## Smyd1 – [histone H3]-lysine(4) N-trimethyltransferase, Rattus norvegicus

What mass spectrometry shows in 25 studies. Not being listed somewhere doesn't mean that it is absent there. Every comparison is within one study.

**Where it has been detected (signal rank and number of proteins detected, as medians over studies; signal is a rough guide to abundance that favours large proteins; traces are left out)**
tibialis anterior muscle	#74 of 640 (1 study)
right ventricle	#250 of 5300 (1 study)
left ventricle	#300 of 5400 (1 study)
right atrium	#330 of 5700 (1 study)
left atrium	#370 of 5600 (1 study)
heart left ventricle	#310 of 3300 (5 studies, 230 to 560)
heart	#400 of 4200 (9 studies, middle half 270 to 480)
primitive heart tube	#620 of 7100 (1 study)
skeletal muscle	#460 of 3400 (1 study)
plantaris muscle	#370 of 1100 (1 study)
cardiomyocytes	#1400 of 4700 (2 studies, 710 to 2200)
atrial cardiomyocytes	#1800 of 4400 (1 study)
cardiomyocyte-neuron co-culture	#1700 of 2500 (1 study)
heart primordium	#4500 of 7200 (1 study)

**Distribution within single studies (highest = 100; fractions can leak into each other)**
skeletal muscle 100

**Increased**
after vs before heartbeat initiation at E10.0, in heart primordia of Wistar rat embryos at embryonic day 10.0: 2.1x (n=3)
1 day of differentiation vs undifferentiated myoblasts, in membrane-enriched fraction of rat L6 myoblast cell line differentiated into myotubes: 2.6x (n=3)
3 days of differentiation vs undifferentiated myoblasts, in membrane-enriched fraction of rat L6 myoblast cell line differentiated into myotubes: 5.3x (n=3)
7-day myotubes vs undifferentiated myoblasts, in membrane-enriched fraction of rat L6 myoblast cell line differentiated into myotubes: 11x (n=3)

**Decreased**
Tbx18 transduction vs GFP transduction, in neonatal rat ventricular myocytes in culture: 1.4x (n=5)

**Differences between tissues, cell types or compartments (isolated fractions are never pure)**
left atrium vs left ventricle, in heart tissue of rats: 1.5x lower (n=3)
right atrium vs right ventricle, in heart tissue of rats: 1.7x lower (n=3)
leg muscle vs kidney, in Rattus norvegicus: quantified only in leg muscle (n=4)